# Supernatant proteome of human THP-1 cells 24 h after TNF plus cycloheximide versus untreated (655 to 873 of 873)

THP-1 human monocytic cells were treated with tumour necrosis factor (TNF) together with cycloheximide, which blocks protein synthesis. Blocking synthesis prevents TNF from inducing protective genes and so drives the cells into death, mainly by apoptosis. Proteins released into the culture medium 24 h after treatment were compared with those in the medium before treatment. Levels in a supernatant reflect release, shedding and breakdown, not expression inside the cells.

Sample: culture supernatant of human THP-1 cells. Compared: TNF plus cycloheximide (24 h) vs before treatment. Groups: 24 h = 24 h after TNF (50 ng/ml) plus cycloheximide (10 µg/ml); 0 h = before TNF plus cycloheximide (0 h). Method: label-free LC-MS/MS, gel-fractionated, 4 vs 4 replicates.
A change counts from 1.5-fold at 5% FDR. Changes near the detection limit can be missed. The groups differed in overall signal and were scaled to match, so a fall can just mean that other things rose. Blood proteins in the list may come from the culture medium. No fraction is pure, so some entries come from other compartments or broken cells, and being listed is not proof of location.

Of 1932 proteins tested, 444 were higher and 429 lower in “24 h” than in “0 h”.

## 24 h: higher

| gene | description | fold | same direction in |
| --- | --- | --- | --- |
| ATP5MK | ATP synthase F(0) complex subunit k, mitochondrial | 1.8× | 4/4 |
| S100A11 | Protein S100-A11 | 1.8× | 4/4 |
| H2BC3/H2BC21/H2BC17/… | Histone H2B type 1-B | 1.8× | 4/4 |
| NONO | Non-POU domain-containing octamer-binding protein | 1.8× | 4/4 |
| MTREX | Exosome RNA helicase MTR4 | 1.8× | 4/4 |
| RET | Proto-oncogene tyrosine-protein kinase receptor Ret | 1.8× | 4/4 |
| CHRAC1 | Chromatin accessibility complex protein 1 | 1.8× | 4/4 |
| BCL2L13 | Bcl-2-like protein 13 | 1.8× | 4/4 |
| LARP7 | La-related protein 7 | 1.8× | 4/4 |
| DNM1L | Dynamin-1-like protein | 1.8× | 4/4 |
| ADISSP | Adipose-secreted signaling protein | 1.8× | 4/4 |
| EIF5B | Eukaryotic translation initiation factor 5B | 1.8× | 4/4 |
| RAB2A | Ras-related protein Rab-2A | 1.8× | 4/4 |
| DNAJC8 | DnaJ homolog subfamily C member 8 | 1.8× | 4/4 |
| U2AF2 | Splicing factor U2AF 65 kDa subunit | 1.8× | 4/4 |
| CDC42 | Cell division control protein 42 homolog | 1.8× | 4/4 |
| DIP2B | Disco-interacting protein 2 homolog B | 1.8× | 4/4 |
| PLRG1 | Pleiotropic regulator 1 | 1.8× | 4/4 |
| RHOA | Transforming protein RhoA | 1.8× | 4/4 |
| AGFG1 | Arf-GAP domain and FG repeat-containing protein 1 | 1.8× | 4/4 |
| RAB7A | Ras-related protein Rab-7a | 1.7× | 4/4 |
| IMPA1 | Inositol monophosphatase 1 | 1.7× | 4/4 |
| RBMX | RNA-binding motif protein, X chromosome | 1.7× | 4/4 |
| IARS1 | Isoleucine--tRNA ligase, cytoplasmic | 1.7× | 4/4 |
| FLNB | Filamin-B | 1.7× | 4/4 |
| GTF2I | General transcription factor II-I | 1.7× | 4/4 |
| KHDRBS1 | KH domain-containing, RNA-binding, signal transduction-associated protein 1 | 1.7× | 4/4 |
| C2orf69 | Mitochondrial protein C2orf69 | 1.7× | 3/3 |
| GABARAP/GABARAPL1 | Gamma-aminobutyric acid receptor-associated protein | 1.7× | 4/4 |
| DBI | Acyl-CoA-binding protein | 1.7× | 4/4 |
| RHOG | Rho-related GTP-binding protein RhoG | 1.7× | 4/4 |
| CNDP2 | Cytosolic non-specific dipeptidase | 1.7× | 4/4 |
| EIF4B | Eukaryotic translation initiation factor 4B | 1.7× | 4/4 |
| GSR | Glutathione reductase, mitochondrial | 1.7× | 4/4 |
| EXOSC8 | Exosome complex component RRP43 | 1.7× | 4/4 |
| PRKAR2A | cAMP-dependent protein kinase type II-alpha regulatory subunit | 1.7× | 4/4 |
| UBE2K | Ubiquitin-conjugating enzyme E2 K | 1.7× | 4/4 |
| SNRPD1 | Small nuclear ribonucleoprotein Sm D1 | 1.7× | 4/4 |
| MCMBP | Mini-chromosome maintenance complex-binding protein | 1.7× | 4/4 |
| NRAS | GTPase NRas | 1.7× | 4/4 |
| LYAR | Cell growth-regulating nucleolar protein | 1.7× | 4/4 |
| FKBP5 | Peptidyl-prolyl cis-trans isomerase FKBP5 | 1.7× | 4/4 |
| BAG2 | BAG family molecular chaperone regulator 2 | 1.7× | 4/4 |
| ISYNA1 | Inositol-3-phosphate synthase 1 | 1.7× | 4/4 |
| DYNC1H1 | Cytoplasmic dynein 1 heavy chain 1 | 1.7× | 4/4 |
| ECPAS | Proteasome adapter and scaffold protein ECM29 | 1.7× | 4/4 |
| SEPTIN11 | Septin-11 | 1.6× | 4/4 |
| DCUN1D1 | DCN1-like protein 1 | 1.6× | 4/4 |
| RAP1B/RAP1BL | Ras-related protein Rap-1b | 1.6× | 4/4 |
| GBE1 | 1,4-alpha-glucan-branching enzyme | 1.6× | 4/4 |
| WDR1 | WD repeat-containing protein 1 | 1.6× | 4/4 |
| POLR2G | DNA-directed RNA polymerase II subunit RPB7 | 1.6× | 4/4 |
| MYO6 | Unconventional myosin-VI | 1.6× | 4/4 |
| SAAL1 | Protein SAAL1 | 1.6× | 4/4 |
| TPP2 | Tripeptidyl-peptidase 2 | 1.6× | 4/4 |
| NCL | Nucleolin | 1.6× | 4/4 |
| ECHDC1 | Ethylmalonyl-CoA decarboxylase | 1.6× | 4/4 |
| SCFD1 | Sec1 family domain-containing protein 1 | 1.6× | 4/4 |
| RSU1 | Ras suppressor protein 1 | 1.6× | 4/4 |
| RCSD1 | CapZ-interacting protein | 1.6× | 4/4 |
| TKT | Transketolase | 1.6× | 4/4 |
| LAMTOR1 | Ragulator complex protein LAMTOR1 | 1.6× | 4/4 |
| CLTC | Clathrin heavy chain 1 | 1.6× | 4/4 |
| TWF2 | Twinfilin-2 | 1.6× | 4/4 |
| AGL | Glycogen debranching enzyme | 1.6× | 4/4 |
| XRCC5 | X-ray repair cross-complementing protein 5 | 1.6× | 4/4 |
| EIF2A | Eukaryotic translation initiation factor 2A | 1.6× | 4/4 |
| FIS1 | Mitochondrial fission 1 protein | 1.6× | 4/4 |
| RNPEP | Aminopeptidase B | 1.6× | 4/4 |
| RAB5C | Ras-related protein Rab-5C | 1.6× | 4/4 |
| WARS1 | Tryptophan--tRNA ligase, cytoplasmic | 1.6× | 4/4 |
| USP7 | Ubiquitin carboxyl-terminal hydrolase 7 | 1.6× | 4/4 |
| PDIA4 | Protein disulfide-isomerase A4 | 1.6× | 4/4 |
| HCLS1 | Hematopoietic lineage cell-specific protein | 1.6× | 4/4 |
| CTPS1 | CTP synthase 1 | 1.6× | 4/4 |
| ANP32A | Acidic leucine-rich nuclear phosphoprotein 32 family member A | 1.6× | 4/4 |
| STX7 | Syntaxin-7 | 1.6× | 4/4 |
| GSS | Glutathione synthetase | 1.6× | 4/4 |
| DPP3 | Dipeptidyl peptidase 3 | 1.6× | 4/4 |
| PFAS | Phosphoribosylformylglycinamidine synthase | 1.6× | 4/4 |
| NOP58 | Nucleolar protein 58 | 1.6× | 4/4 |
| HLA-B | HLA class I histocompatibility antigen, B alpha chain | 1.6× | 4/4 |
| COPE | Coatomer subunit epsilon | 1.6× | 4/4 |
| EZR | Ezrin | 1.5× | 4/4 |
| PGLS | 6-phosphogluconolactonase | 1.5× | 4/4 |
| HDAC2 | Histone deacetylase 2 | 1.5× | 4/4 |
| IQGAP2 | Ras GTPase-activating-like protein IQGAP2 | 1.5× | 4/4 |
| CPSF6 | Cleavage and polyadenylation specificity factor subunit 6 | 1.5× | 4/4 |
| EIF3A | Eukaryotic translation initiation factor 3 subunit A | 1.5× | 4/4 |
| FIP1L1 | Pre-mRNA 3'-end-processing factor FIP1 | 1.5× | 4/4 |
| HSPA8 | Heat shock cognate 71 kDa protein | 1.5× | 4/4 |
| SRSF7 | Serine/arginine-rich splicing factor 7 | 1.5× | 4/4 |
| ATP6V1A | V-type proton ATPase catalytic subunit A | 1.5× | 4/4 |
| H2AC18/H2AC20/H2AC11/… | Histone H2A type 2-A | 1.5× | 4/4 |
| ARHGAP45 | Rho GTPase-activating protein 45 | 1.5× | 4/4 |
| HNRNPL | Heterogeneous nuclear ribonucleoprotein L | 1.5× | 4/4 |

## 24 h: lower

| gene | description | fold | same direction in |
| --- | --- | --- | --- |
| PPP1CB | Serine/threonine-protein phosphatase PP1-beta catalytic subunit | 2× | 4/4 |
| GDI2 | Rab GDP dissociation inhibitor beta | 2× | 4/4 |
| ALDH2 | Aldehyde dehydrogenase, mitochondrial | 2× | 4/4 |
| TSFM | Elongation factor Ts, mitochondrial | 1.9× | 4/4 |
| RPL5 | Large ribosomal subunit protein uL18 | 1.9× | 4/4 |
| CIAO1 | Probable cytosolic iron-sulfur protein assembly protein CIAO1 | 1.9× | 4/4 |
| ATP5F1B | ATP synthase F(1) complex subunit beta, mitochondrial | 1.9× | 4/4 |
| SHMT2 | Serine hydroxymethyltransferase, mitochondrial | 1.9× | 4/4 |
| CDV3 | Protein CDV3 homolog | 1.9× | 4/4 |
| AKR1A1 | Aldo-keto reductase family 1 member A1 | 1.9× | 4/4 |
| MANBA | Beta-mannosidase | 1.9× | 4/4 |
| GGH | Gamma-glutamyl hydrolase | 1.9× | 4/4 |
| RENBP | N-acylglucosamine 2-epimerase | 1.9× | 4/4 |
| RBM3 | RNA-binding protein 3 | 1.9× | 4/4 |
| TCF7L1 | Transcription factor 7-like 1 | 1.9× | 4/4 |
| NCF1/NCF1C/NCF1B | Neutrophil cytosol factor 1 | 1.9× | 3/3 |
| TUBA1B | Tubulin alpha-1B chain | 1.9× | 4/4 |
| SEC13 | Protein SEC13 homolog | 1.9× | 4/4 |
| PDIA6 | Protein disulfide-isomerase A6 | 1.9× | 4/4 |
| MCM2 | DNA replication licensing factor MCM2 | 1.9× | 4/4 |
| TUBB | Tubulin beta chain | 1.9× | 4/4 |
| ECH1 | Delta(3,5)-Delta(2,4)-dienoyl-CoA isomerase, mitochondrial | 1.9× | 4/4 |
| SART1 | U4/U6.U5 tri-snRNP-associated protein 1 | 1.9× | 4/4 |
| SDCBP | Syntenin-1 | 1.9× | 4/4 |
| LIMD2 | LIM domain-containing protein 2 | 1.9× | 4/4 |
| GRPEL1 | GrpE protein homolog 1, mitochondrial | 1.9× | 4/4 |
| GAA | Lysosomal alpha-glucosidase | 1.8× | 4/4 |
| EXOSC7 | Exosome complex component RRP42 | 1.8× | 4/4 |
| PPP1CC | Serine/threonine-protein phosphatase PP1-gamma catalytic subunit | 1.8× | 4/4 |
| SARNP | SAP domain-containing ribonucleoprotein | 1.8× | 4/4 |
| PPP1CA | Serine/threonine-protein phosphatase PP1-alpha catalytic subunit | 1.8× | 4/4 |
| GFUS | GDP-L-fucose synthase | 1.8× | 4/4 |
| DNAJB1 | DnaJ homolog subfamily B member 1 | 1.8× | 4/4 |
| COL6A3 | Collagen alpha-3(VI) chain | 1.8× | 4/4 |
| LAMC1 | Laminin subunit gamma-1 | 1.8× | 4/4 |
| UBA3 | NEDD8-activating enzyme E1 catalytic subunit | 1.8× | 3/3 |
| KPNB1 | Importin subunit beta-1 | 1.8× | 4/4 |
| TARDBP | TAR DNA-binding protein 43 | 1.8× | 4/4 |
| ETFA | Electron transfer flavoprotein subunit alpha, mitochondrial | 1.8× | 4/4 |
| FAM107B | Protein FAM107B | 1.8× | 4/4 |
| HOMER3 | Homer protein homolog 3 | 1.8× | 3/3 |
| PLEK | Pleckstrin | 1.8× | 4/4 |
| PSMD7 | 26S proteasome non-ATPase regulatory subunit 7 | 1.8× | 4/4 |
| ACTN1 | Alpha-actinin-1 | 1.8× | 4/4 |
| S100A9 | Protein S100-A9 | 1.8× | 4/4 |
| SIAE | Sialate O-acetylesterase | 1.7× | 4/4 |
| TOMM34 | Mitochondrial import receptor subunit TOM34 | 1.7× | 4/4 |
| ARPC5 | Actin-related protein 2/3 complex subunit 5 | 1.7× | 4/4 |
| MRPL49 | Large ribosomal subunit protein mL49 | 1.7× | 4/4 |
| ETHE1 | Persulfide dioxygenase ETHE1, mitochondrial | 1.7× | 4/4 |
| TXNDC12 | Thioredoxin domain-containing protein 12 | 1.7× | 4/4 |
| EVI2B | Protein EVI2B | 1.7× | 4/4 |
| C12orf57 | Protein C10 | 1.7× | 4/4 |
| COPB2 | Coatomer subunit beta' | 1.7× | 4/4 |
| ABHD10 | Palmitoyl-protein thioesterase ABHD10, mitochondrial | 1.7× | 4/4 |
| MAP4 | Microtubule-associated protein 4 | 1.7× | 4/4 |
| RPS6 | Small ribosomal subunit protein eS6 | 1.7× | 4/4 |
| RPS3 | Small ribosomal subunit protein uS3 | 1.7× | 4/4 |
| MECR | Enoyl-[acyl-carrier-protein] reductase, mitochondrial | 1.7× | 4/4 |
| PPP1R2/PPP1R2B | Protein phosphatase inhibitor 2 | 1.7× | 4/4 |
| AKR1C1 | Aldo-keto reductase family 1 member C1 | 1.7× | 4/4 |
| CIRBP | Cold-inducible RNA-binding protein | 1.7× | 4/4 |
| HADH | Hydroxyacyl-coenzyme A dehydrogenase, mitochondrial | 1.7× | 4/4 |
| GRN | Progranulin | 1.7× | 4/4 |
| RPS2 | Small ribosomal subunit protein uS5 | 1.7× | 4/4 |
| PDLIM1 | PDZ and LIM domain protein 1 | 1.7× | 4/4 |
| RPS4X | Small ribosomal subunit protein eS4, X isoform | 1.7× | 4/4 |
| RTCA | RNA 3'-terminal phosphate cyclase | 1.7× | 4/4 |
| VCP | Transitional endoplasmic reticulum ATPase | 1.7× | 4/4 |
| EXOSC3 | Exosome complex component RRP40 | 1.7× | 3/3 |
| FUS | RNA-binding protein FUS | 1.7× | 4/4 |
| RPL8 | Large ribosomal subunit protein uL2 | 1.7× | 4/4 |
| PRPS1 | Ribose-phosphate pyrophosphokinase 1 | 1.7× | 4/4 |
| ADH5 | Alcohol dehydrogenase class-3 | 1.7× | 4/4 |
| NCAPG | Condensin complex subunit 3 | 1.7× | 3/3 |
| PLIN3 | Perilipin-3 | 1.7× | 4/4 |
| STMN1 | Stathmin | 1.7× | 4/4 |
| ACTN4 | Alpha-actinin-4 | 1.7× | 4/4 |
| ACOT1 | Acyl-coenzyme A thioesterase 1 | 1.6× | 3/3 |
| TRMT112 | Multifunctional methyltransferase subunit TRM112-like protein | 1.6× | 4/4 |
| C1QBP | Complement component 1 Q subcomponent-binding protein, mitochondrial | 1.6× | 4/4 |
| ACTR1B | Beta-centractin | 1.6× | 3/3 |
| PSAP | Prosaposin | 1.6× | 4/4 |
| SOD2 | Superoxide dismutase [Mn], mitochondrial | 1.6× | 4/4 |
| RALY | RNA-binding protein Raly | 1.6× | 2/2 |
| ACOT7 | Cytosolic acyl coenzyme A thioester hydrolase | 1.6× | 4/4 |
| MDH2 | Malate dehydrogenase, mitochondrial | 1.6× | 4/4 |
| CNTN1 | Contactin-1 | 1.6× | 4/4 |
| HNRNPA3 | Heterogeneous nuclear ribonucleoprotein A3 | 1.6× | 4/4 |
| DYNLL1 | Dynein light chain 1, cytoplasmic | 1.6× | 4/4 |
| RPL11 | Large ribosomal subunit protein uL5 | 1.6× | 4/4 |
| MCM6 | DNA replication licensing factor MCM6 | 1.6× | 4/4 |
| SSBP1 | Single-stranded DNA-binding protein, mitochondrial | 1.6× | 4/4 |
| TPM4 | Tropomyosin alpha-4 chain | 1.6× | 4/4 |
| HSPA4 | Heat shock 70 kDa protein 4 | 1.6× | 4/4 |
| PPA2 | Inorganic pyrophosphatase 2, mitochondrial | 1.6× | 4/4 |
| HSPB1 | Heat shock protein beta-1 | 1.6× | 4/4 |
| IDH1 | Isocitrate dehydrogenase [NADP] cytoplasmic | 1.6× | 4/4 |
| KHSRP | Far upstream element-binding protein 2 | 1.6× | 4/4 |
| SLIRP | SRA stem-loop-interacting RNA-binding protein, mitochondrial | 1.6× | 4/4 |
| MAT2B | Methionine adenosyltransferase 2 subunit beta | 1.6× | 4/4 |
| RNASEH2B | Ribonuclease H2 subunit B | 1.6× | 3/3 |
| TPRKB | EKC/KEOPS complex subunit TPRKB | 1.6× | 4/4 |
| POLR1C | DNA-directed RNA polymerases I and III subunit RPAC1 | 1.6× | 4/4 |
| LMAN2 | Vesicular integral-membrane protein VIP36 | 1.6× | 4/4 |
| NUP43 | Nucleoporin Nup43 | 1.6× | 4/4 |
| RPS8 | Small ribosomal subunit protein eS8 | 1.6× | 4/4 |
| RPS7 | Small ribosomal subunit protein eS7 | 1.5× | 4/4 |
| RPL30 | Large ribosomal subunit protein eL30 | 1.5× | 4/4 |
| NSFL1C | NSFL1 cofactor p47 | 1.5× | 4/4 |
| BANF1 | Barrier-to-autointegration factor | 1.5× | 4/4 |
| TCEA1 | Transcription elongation factor A protein 1 | 1.5× | 4/4 |
| GALNS | N-acetylgalactosamine-6-sulfatase | 1.5× | 4/4 |
| EEF1G | Elongation factor 1-gamma | 1.5× | 4/4 |
| ECI1 | Enoyl-CoA delta isomerase 1, mitochondrial | 1.5× | 4/4 |
| PPCS | Phosphopantothenate--cysteine ligase | 1.5× | 4/4 |
| RPL18A | Large ribosomal subunit protein eL20 | 1.5× | 4/4 |
| NASP | Nuclear autoantigenic sperm protein | 1.5× | 4/4 |
| ARPC5L | Actin-related protein 2/3 complex subunit 5-like protein | 1.5× | 4/4 |
| PARVG | Gamma-parvin | 1.5× | 4/4 |
| TALDO1 | Transaldolase | 1.5× | 4/4 |
| MVD | Diphosphomevalonate decarboxylase | 1.5× | 4/4 |
| NCAM1 | Neural cell adhesion molecule 1 | 1.5× | 4/4 |